== PC 46:2 ==

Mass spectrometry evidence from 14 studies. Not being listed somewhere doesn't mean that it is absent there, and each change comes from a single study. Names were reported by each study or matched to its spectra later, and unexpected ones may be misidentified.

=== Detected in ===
kidney (Mus musculus)  2 studies
sciatic nerve (Mus musculus)  2 studies
cerebellum (Mus musculus)  2 studies
hypothalamus (Mus musculus)  2 studies
medulla (Mus musculus)  2 studies
midbrain (Mus musculus)  2 studies
pons (Mus musculus)  2 studies
thalamus (Mus musculus)  2 studies
skeletal muscle (Danio rerio)  1 study
HEK293 cells (Homo sapiens)  1 study
22Rv1 cells (Homo sapiens)  1 study
blood plasma (Homo sapiens)  1 study
HEK293T cells (Homo sapiens)  1 study
MIA PaCa-2 cells (Homo sapiens)  1 study
frontal cortex (Homo sapiens)  1 study
blood (Homo sapiens)  1 study
foreskin fibroblasts (Homo sapiens with human cytomegalovirus)  1 study
umbilical vein endothelial cells (Homo sapiens)  1 study
ARPE-19 cells (Homo sapiens)  1 study
foreskin fibroblasts (Human betaherpesvirus 5)  1 study
umbilical vein endothelial cells (Human betaherpesvirus 5)  1 study
ARPE-19 cells (Human betaherpesvirus 5)  1 study
MRC-5 cells (Human betaherpesvirus 5)  1 study
MRC-9 cells (Human betaherpesvirus 5)  1 study
brain (Mus musculus)  1 study
blood plasma (Mus musculus)  1 study
retina (Mus musculus)  1 study
basal ganglia (Mus musculus)  1 study

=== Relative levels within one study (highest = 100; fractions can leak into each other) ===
Mus musculus: medulla 100, pons 77, cerebellum 27, thalamus 22, down to cerebral cortex 1

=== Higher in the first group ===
HCMV infection vs mock infection, 48 h post-infection [human foreskin fibroblast (HFF) cells grown to confluence and serum-starved]: 7x (n=3)
HCMV infection vs mock infection, 72 h post-infection [human foreskin fibroblast (HFF) cells grown to confluence and serum-starved]: 13x (n=3)
HCMV infection vs mock infection, 96 h post-infection [human foreskin fibroblast (HFF) cells grown to confluence and serum-starved]: 12x (n=3)
HCMV infection vs mock infection, 120 h post-infection [human foreskin fibroblast (HFF) cells grown to confluence and serum-starved]: 10x (n=3)
HCMV infection (72 h) vs mock infection [human foreskin fibroblasts (HFF), confluent and serum-starved]: 42x (n=10)

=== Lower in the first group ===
db/db diabetic vs db/m control [sciatic nerve of mice]: 1.6x (n=10)

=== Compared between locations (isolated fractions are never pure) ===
cerebellum vs cerebral cortex [brain regions of 92-week-old wild-type C57BL/6N mice]: 17x higher (n=16)